PF3D7_0209400, Sugar phosphate phosphatase in Plasmodium falciparum [C6S3B4]

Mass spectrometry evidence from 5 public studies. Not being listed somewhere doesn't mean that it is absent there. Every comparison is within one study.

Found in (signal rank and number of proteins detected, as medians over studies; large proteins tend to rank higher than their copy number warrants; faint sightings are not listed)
- stage V gametocytes	no. 680 of 2300 (1 study)
- asexual blood stage (Plasmodium falciparum with Homo sapiens)	no. 1200 of 5900 (1 study)
- cultured cells (Plasmodium falciparum with Homo sapiens)	no. 920 of 2600 (1 study)
- cultured cells	no. 1200 of 3800 (2 studies, 1000 to 1400)
- gametocytes	no. 3000 of 4700 (1 study)